Liver mitochondrial proteins in 18-month chemically induced hepatocellular carcinoma versus age-matched untreated liver in Fisher 344 rats

Fisher 344 rats went through a modified resistant hepatocyte protocol. The carcinogen diethylnitrosamine (DEN) was given on day 0, then 2-acetylaminofluorene on days 7 to 9, which blocks normal hepatocyte proliferation, and a partial hepatectomy on day 10 so that only initiated, resistant cells could expand. Eighteen months later, liver tumours were compared with livers from untreated rats of the same age. Mitochondria were isolated from the tissue by differential centrifugation and a sucrose gradient before label-free shotgun proteomics.

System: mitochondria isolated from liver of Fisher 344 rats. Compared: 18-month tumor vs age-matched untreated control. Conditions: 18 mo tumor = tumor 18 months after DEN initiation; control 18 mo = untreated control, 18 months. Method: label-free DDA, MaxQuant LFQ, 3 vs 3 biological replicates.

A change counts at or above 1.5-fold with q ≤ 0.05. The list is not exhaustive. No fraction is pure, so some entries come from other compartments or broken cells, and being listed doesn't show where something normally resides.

Of 195 proteins compared, 2 were higher and 2 lower in “18 mo tumor” than in “control 18 mo”.

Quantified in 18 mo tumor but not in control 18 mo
{"gene_name": "Krt19", "protein_name": "Keratin, type I cytoskeletal 19", "replicates_detected": "3/3"}
{"gene_name": "Gstp1", "protein_name": "Glutathione S-transferase P", "replicates_detected": "3/3"}

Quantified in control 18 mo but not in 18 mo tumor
{"gene": "Ass1", "name": "Argininosuccinate synthase", "replicates_detected": "3/3"}
{"gene": "Fasn", "name": "Fatty acid synthase", "replicates_detected": "3/3"}

Glutathione S-transferase P (Gstp1) and keratin 19 were detected only in the tumours. GST-P is the classic marker of preneoplastic foci and tumours in this rat model, and keratin 19 marks a progenitor-like tumour phenotype. Neither is a mitochondrial protein, and the urea-cycle enzyme argininosuccinate synthase and cytosolic fatty acid synthase, both not detected in the tumours, are not mitochondrial either, so the isolated fraction evidently carries some cytosolic and cytoskeletal material.